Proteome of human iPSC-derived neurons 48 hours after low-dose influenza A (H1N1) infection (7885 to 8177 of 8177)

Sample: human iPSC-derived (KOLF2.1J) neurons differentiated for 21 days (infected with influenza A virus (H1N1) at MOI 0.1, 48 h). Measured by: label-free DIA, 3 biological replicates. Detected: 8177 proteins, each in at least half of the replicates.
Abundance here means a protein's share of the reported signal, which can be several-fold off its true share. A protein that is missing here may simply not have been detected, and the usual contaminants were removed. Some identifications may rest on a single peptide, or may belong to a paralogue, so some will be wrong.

rank	gene	protein name	abundance (ppm)
7885	ZBED4	Zinc finger BED domain-containing protein 4	0.73
7886	ATG4D	Cysteine protease ATG4D	0.73
7887	RNF168	E3 ubiquitin-protein ligase RNF168	0.73
7888	SNX10	Sorting nexin-10	0.73
7889	LRRC75A	Leucine-rich repeat-containing protein 75A	0.72
7890	POLR2M	DNA-directed RNA polymerase II subunit GRINL1A	0.72
7891	RTTN	Rotatin	0.72
7892	CSMD1	CUB and sushi domain-containing protein 1	0.72
7893	ZDHHC8	Palmitoyltransferase ZDHHC8	0.71
7894	INAFM2	Putative transmembrane protein INAFM2	0.71
7895	ERICH1	Glutamate-rich protein 1	0.71
7896	YBX3	Y-box-binding protein 3	0.71
7897	POU3F1	POU domain, class 3, transcription factor 1	0.71
7898	ZMIZ2	Zinc finger MIZ domain-containing protein 2	0.7
7899	EMB	Embigin	0.7
7900	PARP4	Protein mono-ADP-ribosyltransferase PARP4	0.7
7901	ZNF84/ZNF674/ZNF157/…	Zinc finger protein 84	0.69
7902	ONECUT1	Hepatocyte nuclear factor 6	0.69
7903	PRR14L	Protein PRR14L	0.69
7904	SUV39H2	Histone-lysine N-methyltransferase SUV39H2	0.69
7905	ZFP82	Zinc finger protein 82 homolog	0.69
7906	C1GALT1	Glycoprotein-N-acetylgalactosamine 3-beta-galactosyltransferase 1	0.69
7907	SPRED1	Sprouty-related, EVH1 domain-containing protein 1	0.69
7908	CYP4V2	Cytochrome P450 4V2	0.69
7909	RSAD1	Radical S-adenosyl methionine domain-containing protein 1, mitochondrial	0.68
7910	CDK5RAP2	CDK5 regulatory subunit-associated protein 2	0.68
7911	EEF2KMT	Protein-lysine N-methyltransferase EEF2KMT	0.68
7912	SLBP	Histone RNA hairpin-binding protein	0.68
7913	NAP1L3	Nucleosome assembly protein 1-like 3	0.68
7914	CSMD2	CUB and sushi domain-containing protein 2	0.68
7915	C1orf174	UPF0688 protein C1orf174	0.67
7916	PCDH19	Protocadherin-19	0.67
7917	REEP4	Receptor expression-enhancing protein 4	0.67
7918	TRNAU1AP	tRNA selenocysteine 1-associated protein 1	0.67
7919	NDST2	Bifunctional heparan sulfate N-deacetylase/N-sulfotransferase 2	0.67
7920	DMAC1	Distal membrane-arm assembly complex protein 1	0.67
7921	UBIAD1	UbiA prenyltransferase domain-containing protein 1	0.67
7922	NTAN1	Protein N-terminal asparagine amidohydrolase	0.67
7923	FEM1C	Protein fem-1 homolog C	0.67
7924	ATP13A3	Polyamine-transporting ATPase 13A3	0.66
7925	SOCS2	Suppressor of cytokine signaling 2	0.66
7926	NUDT6	Nucleoside diphosphate-linked moiety X motif 6	0.66
7927	PPP2R5A	Serine/threonine-protein phosphatase 2A 56 kDa regulatory subunit alpha isoform	0.66
7928	ZEB2	Zinc finger E-box-binding homeobox 2	0.66
7929	ZNF286A/ZNF286B	Zinc finger protein 286A	0.66
7930	LACC1	Purine nucleoside phosphorylase LACC1	0.66
7931	MTRR	Methionine synthase reductase	0.66
7932	RLIM	E3 ubiquitin-protein ligase RLIM	0.66
7933	ELL	RNA polymerase II elongation factor ELL	0.65
7934	ATXN7L3	Ataxin-7-like protein 3	0.65
7935	CDKN2AIPNL	CDKN2AIP N-terminal-like protein	0.65
7936	CCNDBP1	Cyclin-D1-binding protein 1	0.65
7937	SLC7A11	Cystine/glutamate transporter	0.65
7938	ATP8B2	Phospholipid-transporting ATPase ID	0.65
7939	S100A6	Protein S100-A6	0.65
7940	TNRC6A	Trinucleotide repeat-containing gene 6A protein	0.65
7941	MEIS2	Homeobox protein Meis2	0.65
7942	POLR1H	DNA-directed RNA polymerase I subunit RPA12	0.65
7943	KAT2B	Histone acetyltransferase KAT2B	0.64
7944	PDZK1	Na(+)/H(+) exchange regulatory cofactor NHE-RF3	0.64
7945	WDR83	WD repeat domain-containing protein 83	0.64
7946	JARID2	Protein Jumonji	0.64
7947	AGGF1	Angiogenic factor with G patch and FHA domains 1	0.63
7948	FAM222B	Protein FAM222B	0.63
7949	TMEM59	Transmembrane protein 59	0.63
7950	JRKL	Jerky protein homolog-like	0.63
7951	TSPAN2	Tetraspanin-2	0.63
7952	PLEK	Pleckstrin	0.62
7953	TTC12	Tetratricopeptide repeat protein 12	0.62
7954	BICRA	BRD4-interacting chromatin-remodeling complex-associated protein	0.62
7955	SIMC1	SUMO-interacting motif-containing protein 1	0.61
7956	UTP23	rRNA-processing protein UTP23 homolog	0.61
7957	STARD4	StAR-related lipid transfer protein 4	0.61
7958	NSRP1	Nuclear speckle splicing regulatory protein 1	0.6
7959	SH3BP5	SH3 domain-binding protein 5	0.59
7960	RECK	Reversion-inducing cysteine-rich protein with Kazal motifs	0.59
7961	ZNF616	Zinc finger protein 616	0.59
7962	GPATCH2L	G patch domain-containing protein 2-like	0.59
7963	CDC42EP2	Cdc42 effector protein 2	0.59
7964	SPIN3	Spindlin-3	0.58
7965	ZNF740	Zinc finger protein 740	0.57
7966	NCOA3	Nuclear receptor coactivator 3	0.57
7967	CTC1	CST complex subunit CTC1	0.57
7968	TRIM5	Tripartite motif-containing protein 5	0.57
7969	KLHL24	Kelch-like protein 24	0.57
7970	SLC7A8	Large neutral amino acids transporter small subunit 2	0.57
7971	C1QL4	Complement C1q-like protein 4	0.57
7972	KIAA1958	Uncharacterized protein KIAA1958	0.56
7973	HERPUD1	Homocysteine-responsive endoplasmic reticulum-resident ubiquitin-like domain member 1 protein	0.56
7974	ZNF565	Zinc finger protein 565	0.56
7975	CERS5	Ceramide synthase 5	0.56
7976	NRBF2	Nuclear receptor-binding factor 2	0.56
7977	JPH1	Junctophilin-1	0.56
7978	ZBTB18	Zinc finger and BTB domain-containing protein 18	0.55
7979	ZNF580	Zinc finger protein 580	0.55
7980	GTF3A	Transcription factor IIIA	0.55
7981	GRIP2	Glutamate receptor-interacting protein 2	0.55
7982	GNA14	Guanine nucleotide-binding protein subunit alpha-14	0.55
7983	MMD	Monocyte to macrophage differentiation factor	0.55
7984	ARHGEF25	Rho guanine nucleotide exchange factor 25	0.54
7985	FAHD2B	Oxaloacetate tautomerase FAHD2B, mitochondrial	0.53
7986	TRDMT1	tRNA (cytosine(38)-C(5))-methyltransferase	0.53
7987	UNC5A	Netrin receptor UNC5A	0.53
7988	DENND3	DENN domain-containing protein 3	0.53
7989	PLD2	Phospholipase D2	0.53
7990	PWWP2B	PWWP domain-containing protein 2B	0.53
7991	CASP2	Caspase-2	0.53
7992	ZBTB40	Zinc finger and BTB domain-containing protein 40	0.52
7993	HTR3A	5-hydroxytryptamine receptor 3A	0.52
7994	KLHL35	Kelch-like protein 35	0.52
7995	MAP6D1	MAP6 domain-containing protein 1	0.52
7996	KIFC1	Kinesin-like protein KIFC1	0.52
7997	DEPTOR	DEP domain-containing mTOR-interacting protein	0.52
7998	LRP12	Low-density lipoprotein receptor-related protein 12	0.52
7999	ZNF197	Zinc finger protein 197	0.51
8000	GPC3	Glypican-3	0.5
8001	NIPA2	Magnesium transporter NIPA2	0.5
8002	HAPSTR1	HUWE1-associated protein modifying stress responses 1	0.5
8003	ADAMTS10	A disintegrin and metalloproteinase with thrombospondin motifs 10	0.5
8004	MAF1	Repressor of RNA polymerase III transcription MAF1 homolog	0.5
8005	PTER	N-acetyltaurine hydrolase	0.5
8006	PPM1K	Protein phosphatase Mn(2+)-dependent 1K	0.5
8007	ZNF432	Zinc finger protein 432	0.5
8008	ESRRA	Steroid hormone receptor ERR1	0.49
8009	TENT2	Poly(A) RNA polymerase GLD2	0.49
8010	DNAJC18	DnaJ homolog subfamily C member 18	0.49
8011	PHACTR2	Phosphatase and actin regulator 2	0.48
8012	STAC	SH3 and cysteine-rich domain-containing protein	0.48
8013	FAM219B	Protein FAM219B	0.48
8014	ZDHHC2	Palmitoyltransferase ZDHHC2	0.48
8015	ZNF540	Zinc finger protein 540	0.48
8016	CHST2	Carbohydrate sulfotransferase 2	0.48
8017	GFPT2	Glutamine--fructose-6-phosphate aminotransferase [isomerizing] 2	0.48
8018	MTRFR	Mitochondrial translation release factor in rescue	0.47
8019	SAYSD1	SAYSvFN domain-containing protein 1	0.47
8020	GJA1	Gap junction alpha-1 protein	0.47
8021	WSCD1	Sialate:O-sulfotransferase 1	0.47
8022	RNF112	RING finger protein 112	0.47
8023	ZNF658B/ZNF329/ZNF658/…	Zinc finger protein 658B	0.46
8024	FAM53B	Protein FAM53B	0.46
8025	SGCD	Delta-sarcoglycan	0.46
8026	GPBP1	Vasculin	0.46
8027	LHFPL4	LHFPL tetraspan subfamily member 4 protein	0.46
8028	ZNF777	Zinc finger protein 777	0.45
8029	ZNF3	Zinc finger protein 3	0.45
8030	ZBTB45	Zinc finger and BTB domain-containing protein 45	0.45
8031	ZNF436	Zinc finger protein 436	0.45
8032	SLC39A9	Zinc transporter ZIP9	0.45
8033	CHRM4	Muscarinic acetylcholine receptor M4	0.44
8034	WTIP	Wilms tumor protein 1-interacting protein	0.43
8035	STON1	Stonin-1	0.43
8036	ZSWIM3	Zinc finger SWIM domain-containing protein 3	0.43
8037	STRIP2	Striatin-interacting protein 2	0.43
8038	PIBF1	Progesterone-induced-blocking factor 1	0.43
8039	PEX7	Peroxisomal targeting signal 2 receptor	0.42
8040	ZSCAN25	Zinc finger and SCAN domain-containing protein 25	0.42
8041	MYORG	Myogenesis-regulating glycosidase	0.42
8042	LMO4	LIM domain transcription factor LMO4	0.42
8043	SPICE1	Spindle and centriole-associated protein 1	0.42
8044	B4GALT5	Beta-1,4-galactosyltransferase 5	0.42
8045	NET1	Neuroepithelial cell-transforming gene 1 protein	0.42
8046	ZNF660	Zinc finger protein 660	0.41
8047	CCDC91	Coiled-coil domain-containing protein 91	0.41
8048	ZNF205	Transcriptional repressor RHIT	0.4
8049	CASTOR1	Cytosolic arginine sensor for mTORC1 subunit 1	0.4
8050	SMAD5	Mothers against decapentaplegic homolog 5	0.4
8051	BLOC1S3	Biogenesis of lysosome-related organelles complex 1 subunit 3	0.4
8052	SLX4IP	Protein SLX4IP	0.4
8053	HERPUD2	Homocysteine-responsive endoplasmic reticulum-resident ubiquitin-like domain member 2 protein	0.4
8054	RMI1	RecQ-mediated genome instability protein 1	0.4
8055	ATXN1	Ataxin-1	0.4
8056	SLITRK5	SLIT and NTRK-like protein 5	0.39
8057	DGKH	Diacylglycerol kinase eta	0.39
8058	ZNF649	Zinc finger protein 649	0.39
8059	SETD5	Histone-lysine N-methyltransferase SETD5	0.39
8060	AMER1	APC membrane recruitment protein 1	0.39
8061	RARA	Retinoic acid receptor alpha	0.39
8062	HAUS4	HAUS augmin-like complex subunit 4	0.39
8063	ZNF106	Zinc finger protein 106	0.39
8064	RELT	Tumor necrosis factor receptor superfamily member 19L	0.39
8065	GRIK5	Glutamate receptor ionotropic, kainate 5	0.39
8066	CENPF	Centromere protein F	0.39
8067	HCFC2	Host cell factor 2	0.38
8068	ZSCAN2	Zinc finger and SCAN domain-containing protein 2	0.38
8069	ZNF282/ZNF398/ZNF783/…	Zinc finger protein 282	0.38
8070	ANKRD24	Ankyrin repeat domain-containing protein 24	0.37
8071	ZNF853	Zinc finger protein 853	0.37
8072	BEND7	BEN domain-containing protein 7	0.37
8073	ZNF32	Zinc finger protein 32	0.37
8074	UBXN8	UBX domain-containing protein 8	0.36
8075	IGFBP2	Insulin-like growth factor-binding protein 2	0.36
8076	SLC41A2	Solute carrier family 41 member 2	0.36
8077	GZF1	GDNF-inducible zinc finger protein 1	0.36
8078	FAM204A	Protein FAM204A	0.36
8079	ZNF780A	Zinc finger protein 780A	0.35
8080	ZNF71	Endothelial zinc finger protein induced by tumor necrosis factor alpha	0.35
8081	IDNK	Probable gluconokinase	0.35
8082	PTPN4	Tyrosine-protein phosphatase non-receptor type 4	0.35
8083	INSYN1	Inhibitory synaptic factor 1	0.35
8084	ARHGEF3	Rho guanine nucleotide exchange factor 3	0.34
8085	HNRNPA1L2	Heterogeneous nuclear ribonucleoprotein A1-like 2	0.34
8086	CDIN1	CDAN1-interacting nuclease 1	0.34
8087	RGS20	Regulator of G-protein signaling 20	0.34
8088	CNTROB	Centrobin	0.34
8089	TTC39B	Tetratricopeptide repeat protein 39B	0.34
8090	CSRNP2	Cysteine/serine-rich nuclear protein 2	0.33
8091	LRRC58	Leucine-rich repeat-containing protein 58	0.33
8092	FBXL7	F-box/LRR-repeat protein 7	0.33
8093	ANKRD54	Ankyrin repeat domain-containing protein 54	0.33
8094	KLHL23	Kelch-like protein 23	0.33
8095	ZFHX3	Zinc finger homeobox protein 3	0.33
8096	PRR14	Proline-rich protein 14	0.33
8097	SLC25A38	Mitochondrial glycine transporter	0.33
8098	ZNF446	Zinc finger protein 446	0.33
8099	SPHKAP	A-kinase anchor protein SPHKAP	0.32
8100	SLC22A4	Solute carrier family 22 member 4	0.32
8101	AAMDC	Mth938 domain-containing protein	0.32
8102	ICE2	Little elongation complex subunit 2	0.31
8103	SPSB4	SPRY domain-containing SOCS box protein 4	0.31
8104	SPAG1	Sperm-associated antigen 1	0.31
8105	HIVEP2	Transcription factor HIVEP2	0.31
8106	PHC3	Polyhomeotic-like protein 3	0.31
8107	DUSP14	Dual specificity protein phosphatase 14	0.31
8108	ZCCHC14	Zinc finger CCHC domain-containing protein 14	0.31
8109	SSR2	Translocon-associated protein subunit beta	0.3
8110	TRMT12	tRNA wybutosine-synthesizing protein 2 homolog	0.3
8111	DTX2	Probable E3 ubiquitin-protein ligase DTX2	0.3
8112	TRIP6	Thyroid receptor-interacting protein 6	0.3
8113	FAM156A	Protein FAM156A/FAM156B	0.3
8114	ULK4	Serine/threonine-protein kinase ULK4	0.3
8115	FAM163A	Protein FAM163A	0.29
8116	SNX32	Sorting nexin-32	0.29
8117	B3GALT2	Beta-1,3-galactosyltransferase 2	0.29
8118	SPNS2	Sphingosine-1-phosphate transporter SPNS2	0.29
8119	BOLA3	BolA-like protein 3	0.29
8120	SLX4	Structure-specific endonuclease subunit SLX4	0.29
8121	CEP68	Centrosomal protein of 68 kDa	0.28
8122	NSL1	Kinetochore-associated protein NSL1 homolog	0.28
8123	CSMD3	CUB and sushi domain-containing protein 3	0.28
8124	VSTM2A	V-set and transmembrane domain-containing protein 2A	0.27
8125	NFKB2	Nuclear factor NF-kappa-B p100 subunit	0.27
8126	ZNF778/ZNF121/ZNF354B	Zinc finger protein 778	0.27
8127	ZNF696	Zinc finger protein 696	0.27
8128	NUF2	Kinetochore protein Nuf2	0.27
8129	BCL9	B-cell CLL/lymphoma 9 protein	0.26
8130	ZNF790	Zinc finger protein 790	0.26
8131	CHCHD5	Coiled-coil-helix-coiled-coil-helix domain-containing protein 5	0.25
8132	ZNF347/ZNF160/ZNF766	Zinc finger protein 347	0.25
8133	MED31	Mediator of RNA polymerase II transcription subunit 31	0.25
8134	CRYBA1	Beta-crystallin A3	0.25
8135	ABCA1	Phospholipid-transporting ATPase ABCA1	0.25
8136	SIKE1	Suppressor of IKBKE 1	0.24
8137	ZNF595	Zinc finger protein 595	0.24
8138	ZNF667	Zinc finger protein 667	0.24
8139	TFPT	TCF3 fusion partner	0.24
8140	SLC18B1	MFS-type transporter SLC18B1	0.24
8141	ZNF655	Zinc finger protein 655	0.24
8142	DUS4L	tRNA-dihydrouridine(20a/20b) synthase [NAD(P)+]-like	0.24
8143	NALF1	NALCN channel auxiliary factor 1	0.23
8144	NBPF8/NBPF10/NBPF9/…	NBPF family member NBPF8	0.23
8145	KAT6B	Histone acetyltransferase KAT6B	0.23
8146	SENP5	Sentrin-specific protease 5	0.22
8147	SMURF2	E3 ubiquitin-protein ligase SMURF2	0.21
8148	SUSD5	Sushi domain-containing protein 5	0.21
8149	HS6ST3	Heparan-sulfate 6-O-sulfotransferase 3	0.21
8150	MATCAP2	Putative tyrosine carboxypeptidase MATCAP2	0.21
8151	ZXDC	Zinc finger protein ZXDC	0.2
8152	PRDM4	PR domain zinc finger protein 4	0.2
8153	GRIK4	Glutamate receptor ionotropic, kainate 4	0.2
8154	FUT4	Alpha-(1,3)-fucosyltransferase 4	0.19
8155	FNDC3B	Fibronectin type III domain-containing protein 3B	0.19
8156	RWDD2B	RWD domain-containing protein 2B	0.19
8157	ANKRD39	Ankyrin repeat domain-containing protein 39	0.18
8158	CDC20	Cell division cycle protein 20 homolog	0.18
8159	AXIN1	Axin-1	0.17
8160	SIX1	Homeobox protein SIX1	0.16
8161	COL2A1	Collagen alpha-1(II) chain	0.16
8162	ZNF711	Zinc finger protein 711	0.16
8163	ZNF331	Zinc finger protein 331	0.16
8164	IPMK	Inositol polyphosphate multikinase	0.15
8165	NHSL1	NHS-like protein 1	0.15
8166	ZNF33B	Zinc finger protein 33B	0.15
8167	JAG1	Protein jagged-1	0.14
8168	ZNF76	Zinc finger protein 76	0.14
8169	ZNF526	Zinc finger protein 526	0.14
8170	BTBD6	BTB/POZ domain-containing protein 6	0.14
8171	BMPER	BMP-binding endothelial regulator protein	0.14
8172	ZBTB17	Zinc finger and BTB domain-containing protein 17	0.13
8173	ZNF606/ZNF25	Zinc finger protein 606	0.13
8174	RFX7	DNA-binding protein RFX7	0.12
8175	MAST4	Microtubule-associated serine/threonine-protein kinase 4	0.11
8176	PDIK1L	Serine/threonine-protein kinase PDIK1L	0.11
8177	ANKRD12	Ankyrin repeat domain-containing protein 12	0.1